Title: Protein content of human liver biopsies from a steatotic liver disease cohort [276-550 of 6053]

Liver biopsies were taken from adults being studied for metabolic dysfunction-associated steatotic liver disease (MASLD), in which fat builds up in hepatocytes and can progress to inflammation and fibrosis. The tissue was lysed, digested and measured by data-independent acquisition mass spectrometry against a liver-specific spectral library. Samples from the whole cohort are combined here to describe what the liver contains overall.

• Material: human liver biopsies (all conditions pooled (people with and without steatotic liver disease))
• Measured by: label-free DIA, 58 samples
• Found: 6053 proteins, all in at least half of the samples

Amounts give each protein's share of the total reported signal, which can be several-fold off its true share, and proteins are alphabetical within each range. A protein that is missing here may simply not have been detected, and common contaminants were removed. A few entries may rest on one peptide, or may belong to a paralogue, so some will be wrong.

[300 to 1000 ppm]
• AADAC – Arylacetamide deacetylase
• ACADSB – Short/branched chain specific acyl-CoA dehydrogenase, mitochondrial
• ACO1 – Cytoplasmic aconitate hydratase
• ACOX2 – Peroxisomal acyl-coenzyme A oxidase 2
• ACSM2A – Acyl-coenzyme A synthetase ACSM2A, mitochondrial
• ACTN1 – Alpha-actinin-1
• ACTN4 – Alpha-actinin-4
• AGMAT – Guanidino acid hydrolase, mitochondrial
• AK3 – GTP:AMP phosphotransferase AK3, mitochondrial
• AK4 – Adenylate kinase 4, mitochondrial
• AKR7A3 – Aldo-keto reductase family 7 member A3
• ALDH7A1 – Alpha-aminoadipic semialdehyde dehydrogenase
• ALDH8A1 – 2-aminomuconic semialdehyde dehydrogenase
• ANXA2 – Annexin A2
• ANXA4 – Annexin A4
• ANXA5 – Annexin A5
• AOX1 – Aldehyde oxidase
• APMAP – Adipocyte plasma membrane-associated protein
• APOB – Apolipoprotein B-100
• APRT – Adenine phosphoribosyltransferase
• ARF3 – ADP-ribosylation factor 3
• ARF4 – ADP-ribosylation factor 4
• ARPC4 – Actin-related protein 2/3 complex subunit 4
• ATP1A1 – Sodium/potassium-transporting ATPase subunit alpha-1
• ATP5MF – ATP synthase F(0) complex subunit f, mitochondrial
• ATP5PD – ATP synthase peripheral stalk subunit d, mitochondrial
• BDH2 – Dehydrogenase/reductase SDR family member 6
• BHMT2 – S-methylmethionine--homocysteine S-methyltransferase BHMT2
• BLVRB – Flavin reductase (NADPH)
• BSN – Protein bassoon
• C3 – Complement C3
• C4A – Complement C4-A
• CA1 – Carbonic anhydrase 1
• CALM1/CALM2/CALM3 – Calmodulin-1
• CAP2 – Adenylyl cyclase-associated protein 2
• CBR3 – Carbonyl reductase [NADPH] 3
• CCNL1 – Cyclin-L1
• CCT3 – T-complex protein 1 subunit gamma
• CCT8 – T-complex protein 1 subunit theta
• CES2 – Cocaine esterase
• CFL1 – Cofilin-1
• CFL2 – Cofilin-2
• CMBL – Carboxymethylenebutenolidase homolog
• CMPK1 – UMP-CMP kinase
• COL1A2 – Collagen alpha-2(I) chain
• COL6A1 – Collagen alpha-1(VI) chain
• COL6A3 – Collagen alpha-3(VI) chain
• COPA – Coatomer subunit alpha
• COX4I1 – Cytochrome c oxidase subunit 4 isoform 1, mitochondrial
• COX5A – Cytochrome c oxidase subunit 5A, mitochondrial
• CPT2 – Carnitine O-palmitoyltransferase 2, mitochondrial
• CRYL1 – Lambda-crystallin homolog
• CS – Citrate synthase, mitochondrial
• CTH – Cystathionine gamma-lyase
• CYP2A6 – Cytochrome P450 2A6
• CYP2A7 – Cytochrome P450 2A7
• CYP2C19 – Cytochrome P450 2C19
• CYP2C8 – Cytochrome P450 2C8
• CYP2E1 – Cytochrome P450 2E1
• CYP3A4 – Cytochrome P450 3A4
• CYP4F11 – Cytochrome P450 4F11
• DDAH1 – N(G),N(G)-dimethylarginine dimethylaminohydrolase 1
• DDOST – Dolichyl-diphosphooligosaccharide--protein glycosyltransferase 48 kDa subunit
• DDX17 – Probable ATP-dependent RNA helicase DDX17
• DEFA1/DEFA3 – Neutrophil defensin 1
• DENND1A – DENN domain-containing protein 1A
• DHRS1 – Dehydrogenase/reductase SDR family member 1
• DLGAP2 – Disks large-associated protein 2
• DMGDH – Dimethylglycine dehydrogenase, mitochondrial
• DNAH12 – Dynein axonemal heavy chain 12
• DPYSL3 – Dihydropyrimidinase-related protein 3
• EBP – 3-beta-hydroxysteroid-Delta(8),Delta(7)-isomerase
• ECHDC2 – Enoyl-CoA hydratase domain-containing protein 2, mitochondrial
• ECI1 – Enoyl-CoA delta isomerase 1, mitochondrial
• ECI2 – Enoyl-CoA delta isomerase 2
• EEF1G – Elongation factor 1-gamma
• EIF4A1 – Eukaryotic initiation factor 4A-I
• EIF5A – Eukaryotic translation initiation factor 5A-1
• EPHX2 – Bifunctional epoxide hydrolase 2
• ERGIC1 – Endoplasmic reticulum-Golgi intermediate compartment protein 1
• ERP29 – Endoplasmic reticulum resident protein 29
• ERP44 – Endoplasmic reticulum resident protein 44
• ESD – S-formylglutathione hydrolase
• ETFDH – Electron transfer flavoprotein-ubiquinone oxidoreductase, mitochondrial
• FAHD2A – Oxaloacetate tautomerase FAHD2A, mitochondrial
• FBN1 – Fibrillin-1
• FDPS – Farnesyl pyrophosphate synthase
• FGA – Fibrinogen alpha chain
• FGB – Fibrinogen beta chain
• FGG – Fibrinogen gamma chain
• FLNB – Filamin-B
• FMO5 – Flavin-containing monooxygenase 5
• FN1 – Fibronectin
• FUS – RNA-binding protein FUS
• GALK1 – Galactokinase
• GANAB – Neutral alpha-glucosidase AB
• GBE1 – 1,4-alpha-glucan-branching enzyme
• GCDH – Glutaryl-CoA dehydrogenase, mitochondrial
• GDI2 – Rab GDP dissociation inhibitor beta
• GLO1 – Lactoylglutathione lyase
• GNB1 – Guanine nucleotide-binding protein G(I)/G(S)/G(T) subunit beta-1
• GPD1L – Glycerol-3-phosphate dehydrogenase 1-like protein
• GPI – Glucose-6-phosphate isomerase
• H1-4 – Histone H1.4
• H1-5 – Histone H1.5
• HAAO – 3-hydroxyanthranilate 3,4-dioxygenase
• HAGH – Hydroxyacylglutathione hydrolase, mitochondrial
• HIBCH – 3-hydroxyisobutyryl-CoA hydrolase, mitochondrial
• HINT2 – Adenosine 5'-monophosphoramidase HINT2
• HNRNPA2B1 – Heterogeneous nuclear ribonucleoproteins A2/B1
• HNRNPK – Heterogeneous nuclear ribonucleoprotein K
• HNRNPR – Heterogeneous nuclear ribonucleoprotein R
• HNRNPU – Heterogeneous nuclear ribonucleoprotein U
• HPGD – 15-hydroxyprostaglandin dehydrogenase [NAD(+)]
• HSD11B1 – 11-beta-hydroxysteroid dehydrogenase 1
• HSD17B13 – 17-beta-hydroxysteroid dehydrogenase 13
• HSDL2 – Hydroxysteroid dehydrogenase-like protein 2
• HSP90AA1 – Heat shock protein HSP 90-alpha
• HSP90AB4P – Putative heat shock protein HSP 90-beta 4
• HSPA1A/HSPA1B – Heat shock 70 kDa protein 1A
• HSPA2 – Heat shock-related 70 kDa protein 2
• HSPB1 – Heat shock protein beta-1
• HSPE1 – 10 kDa heat shock protein, mitochondrial
• HYDIN – Hydrocephalus-inducing protein homolog
• IGHA2 – Immunoglobulin heavy constant alpha 2
• IGKV3-15 – Immunoglobulin kappa variable 3-15
• IGKV3-20 – Immunoglobulin kappa variable 3-20
• INVS – Inversin
• IQGAP2 – Ras GTPase-activating-like protein IQGAP2
• ISOC1 – Isochorismatase domain-containing protein 1
• IVD – Isovaleryl-CoA dehydrogenase, mitochondrial
• KIF16B – Kinesin-like protein KIF16B
• KIF19 – Kinesin-like protein KIF19
• KRT19 – Keratin, type I cytoskeletal 19
• LASP1 – LIM and SH3 domain protein 1
• LDHD – Probable D-lactate dehydrogenase, mitochondrial
• LGALS1 – Galectin-1
• LMAN1 – Protein ERGIC-53
• LMAN2 – Vesicular integral-membrane protein VIP36
• LRRC59 – Leucine-rich repeat-containing protein 59
• MACROH2A1 – Core histone macro-H2A.1
• MAOA – Amine oxidase [flavin-containing] A
• MAOB – Amine oxidase [flavin-containing] B
• MAPK9 – Mitogen-activated protein kinase 9
• MDFI – MyoD family inhibitor
• MDH1 – Malate dehydrogenase, cytoplasmic
• MGST2 – Microsomal glutathione S-transferase 2
• MMUT – Methylmalonyl-CoA mutase, mitochondrial
• MSN – Moesin
• MT1G – Metallothionein-1G
• MTARC2 – Mitochondrial amidoxime reducing component 2
• MTTP – Microsomal triglyceride transfer protein large subunit
• MYH9 – Myosin-9
• MYL6B – Myosin light chain 6B
• NDRG2 – Protein NDRG2
• NIPSNAP2 – Protein NipSnap homolog 2
• NIT2 – Omega-amidase NIT2
• NLRP13 – NACHT, LRR and PYD domains-containing protein 13
• NME2 – Nucleoside diphosphate kinase B
• NOTCH3 – Neurogenic locus notch homolog protein 3
• ORM1 – Alpha-1-acid glycoprotein 1
• OSBPL1A – Oxysterol-binding protein-related protein 1
• PABPC1 – Polyadenylate-binding protein 1
• PATJ – InaD-like protein
• PCBD1 – Pterin-4-alpha-carbinolamine dehydratase
• PCBP1 – Poly(rC)-binding protein 1
• PCCB – Propionyl-CoA carboxylase beta chain, mitochondrial
• PECR – Peroxisomal trans-2-enoyl-CoA reductase
• PGD – 6-phosphogluconate dehydrogenase, decarboxylating
• PGRMC2 – Membrane-associated progesterone receptor component 2
• PIPOX – Peroxisomal sarcosine oxidase
• PON1 – Serum paraoxonase/arylesterase 1
• POR – NADPH--cytochrome P450 reductase
• PPIAL4H – Peptidyl-prolyl cis-trans isomerase A-like 4H
• PRDX5 – Peroxiredoxin-5, mitochondrial
• PRKCSH – Glucosidase 2 subunit beta
• PSAT1 – Phosphoserine aminotransferase
• PSMA2 – Proteasome subunit alpha type-2
• PSMA7 – Proteasome subunit alpha type-7
• PSMB2 – Proteasome subunit beta type-2
• PSMB6 – Proteasome subunit beta type-6
• PSMD2 – 26S proteasome non-ATPase regulatory subunit 2
• PSME1 – Proteasome activator complex subunit 1
• RAB11B – Ras-related protein Rab-11B
• RAB11FIP5 – Rab11 family-interacting protein 5
• RAB7A – Ras-related protein Rab-7a
• RACK1 – Small ribosomal subunit protein RACK1
• RAN – GTP-binding nuclear protein Ran
• RDX – Radixin
• REEP6 – Receptor expression-enhancing protein 6
• RELCH – RAB11-binding protein RELCH
• RPL10A – Large ribosomal subunit protein uL1
• RPL11 – Large ribosomal subunit protein uL5
• RPL12 – Large ribosomal subunit protein uL11
• RPL13 – Large ribosomal subunit protein eL13
• RPL13A – Large ribosomal subunit protein uL13
• RPL18 – Large ribosomal subunit protein eL18
• RPL19 – Large ribosomal subunit protein eL19
• RPL23 – Large ribosomal subunit protein uL14
• RPL26 – Large ribosomal subunit protein uL24
• RPL28 – Large ribosomal subunit protein eL28
• RPL29 – Large ribosomal subunit protein eL29
• RPL3 – Large ribosomal subunit protein uL3
• RPL30 – Large ribosomal subunit protein eL30
• RPL31 – Large ribosomal subunit protein eL31
• RPL36 – Large ribosomal subunit protein eL36
• RPL4 – Large ribosomal subunit protein uL4
• RPL6 – Large ribosomal subunit protein eL6
• RPL7 – Large ribosomal subunit protein uL30
• RPL7A – Large ribosomal subunit protein eL8
• RPL8 – Large ribosomal subunit protein uL2
• RPLP0 – Large ribosomal subunit protein uL10
• RPLP1 – Large ribosomal subunit protein P1
• RPP38 – Ribonuclease P protein subunit p38
• RPS11 – Small ribosomal subunit protein uS17
• RPS12 – Small ribosomal subunit protein eS12
• RPS14 – Small ribosomal subunit protein uS11
• RPS2 – Small ribosomal subunit protein uS5
• RPS20 – Small ribosomal subunit protein uS10
• RPS23 – Small ribosomal subunit protein uS12
• RPS25 – Small ribosomal subunit protein eS25
• RPS3 – Small ribosomal subunit protein uS3
• RPS3A – Small ribosomal subunit protein eS1
• RPS4X – Small ribosomal subunit protein eS4, X isoform
• RPS6 – Small ribosomal subunit protein eS6
• RPS8 – Small ribosomal subunit protein eS8
• RPS9 – Small ribosomal subunit protein uS4
• RRBP1 – Ribosome-binding protein 1
• SCCPDH – Saccharopine dehydrogenase-like oxidoreductase
• SEC31A – Protein transport protein Sec31A
• SERPINA3 – Alpha-1-antichymotrypsin
• SGK3 – Serine/threonine-protein kinase Sgk3
• SIRT3 – NAD-dependent protein deacetylase sirtuin-3, mitochondrial
• SLC25A10 – Mitochondrial dicarboxylate carrier
• SLC25A13 – Electrogenic aspartate/glutamate antiporter SLC25A13, mitochondrial
• SLC25A20 – Mitochondrial carnitine/acylcarnitine carrier protein
• SLC27A2 – Long-chain fatty acid transport protein 2
• SLC27A5 – Long-chain fatty acid transport protein 5
• SLC2A2 – Solute carrier family 2, facilitated glucose transporter member 2
• SND1 – Staphylococcal nuclease domain-containing protein 1
• SOD2 – Superoxide dismutase [Mn], mitochondrial
• SPRYD4 – SPRY domain-containing protein 4
• SPTAN1 – Spectrin alpha chain, non-erythrocytic 1
• SPTBN1 – Spectrin beta chain, non-erythrocytic 1
• SRSF3 – Serine/arginine-rich splicing factor 3
• STX2 – Syntaxin-2
• SUCLG2 – Succinate--CoA ligase [GDP-forming] subunit beta, mitochondrial
• SULT2B1 – Sulfotransferase 2B1
• SYNE2 – Nesprin-2
• TAF2 – Transcription initiation factor TFIID subunit 2
• TDRD3 – Tudor domain-containing protein 3
• TKT – Transketolase
• TPM4 – Tropomyosin alpha-4 chain
• TRAP1 – Heat shock protein 75 kDa, mitochondrial
• TUBB – Tubulin beta chain
• TUBB2A – Tubulin beta-2A chain
• TUBB8 – Tubulin beta-8 chain
• TWIST1/TWIST2 – Twist-related protein 1
• TXN – Thioredoxin
• TXNDC5 – Thioredoxin domain-containing protein 5
• TYMP – Thymidine phosphorylase
• UGDH – UDP-glucose 6-dehydrogenase
• UGT1A1 – UDP-glucuronosyltransferase 1A1
• UGT1A9 – UDP-glucuronosyltransferase 1A9
• UGT2B17 – UDP-glucuronosyltransferase 2B17
• UQCRC2 – Cytochrome b-c1 complex subunit 2, mitochondrial
• UROC1 – Urocanate hydratase
• VCAN – Versican core protein
• VDAC1 – Non-selective voltage-gated ion channel VDAC1
• VDAC2 – Non-selective voltage-gated ion channel VDAC2
• WDR1 – WD repeat-containing protein 1
• WRNIP1 – ATPase WRNIP1
• YWHAE – 14-3-3 protein epsilon
• ZNHIT3 – Zinc finger HIT domain-containing protein 3

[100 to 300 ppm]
• ACTR3 – Actin-related protein 3